**Lysozyme C (LYZ) in Macaca mulatta**

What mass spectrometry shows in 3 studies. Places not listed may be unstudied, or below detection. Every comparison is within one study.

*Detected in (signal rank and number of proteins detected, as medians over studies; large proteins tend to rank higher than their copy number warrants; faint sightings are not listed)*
* cerebrospinal fluid; rank 55 of 750 (1 study)
* aqueous humor; rank 52 of 170 (1 study)

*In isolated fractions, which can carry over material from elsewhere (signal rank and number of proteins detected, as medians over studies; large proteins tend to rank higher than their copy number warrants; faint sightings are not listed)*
* amniotic fluid, depleted of abundant proteins; rank 150 of 1300 (1 study)

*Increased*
* albumin-depleted amniotic fluid from pregnant rhesus macaques | gestation day 110 vs day 85 | 2.2× (n=7)
* albumin-depleted amniotic fluid from pregnant rhesus macaques | gestation day 135 vs day 85 | 4.2× (n=7)
* albumin-depleted amniotic fluid from pregnant rhesus macaques | gestation day 135 vs day 110 | 1.9× (n=7)

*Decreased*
* aqueous humor of rhesus macaques with porcine corneal xenografts | rejection ongoing vs surviving non-rejected graft | 2.9× (n=5)
* aqueous humor of rhesus macaques with porcine corneal xenografts | graft rejection vs surviving non-rejected graft | 2.9× (n=5)